## Arabidopsis thaliana Acyl-CoA-binding domain-containing protein (At5g04420)

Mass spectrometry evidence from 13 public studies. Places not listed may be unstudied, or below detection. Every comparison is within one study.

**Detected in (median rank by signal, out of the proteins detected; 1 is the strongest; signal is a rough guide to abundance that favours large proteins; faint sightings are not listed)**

- root — rank 2000 of 6600 (3 studies, 1200 to 2600)
- leaf epidermis — rank 1700 of 3700 (1 study)
- leaf epidermis (Arabidopsis thaliana with Fusarium graminearum) — rank 1700 of 3600 (1 study)
- leaf — rank 1800 of 3500 (2 studies, 1700 to 1900)
- seedling — rank 2500 of 5000 (5 studies, 1100 to 3300)

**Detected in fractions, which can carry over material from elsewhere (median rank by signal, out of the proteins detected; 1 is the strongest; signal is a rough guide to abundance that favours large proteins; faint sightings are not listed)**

- hypocotyl, cytosol — rank 620 of 2900 (1 study)

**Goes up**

- Arabidopsis thaliana plants; nitrogen starvation vs control with nitrogen, in atg5 knockout: 1.5× (n=4)
- Arabidopsis thaliana plants; nitrogen starvation vs control with nitrogen, in atg7 knockout: 1.6× (n=4)
- Arabidopsis thaliana plants; nitrogen starvation vs control with nitrogen, in atg8 nine-gene mutant: 1.5× (n=4)

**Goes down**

- whole seedlings of Arabidopsis thaliana Col-0 grown 3 days in the dark; 96 h white light vs 0 h (etiolated): 1.9× (n=3)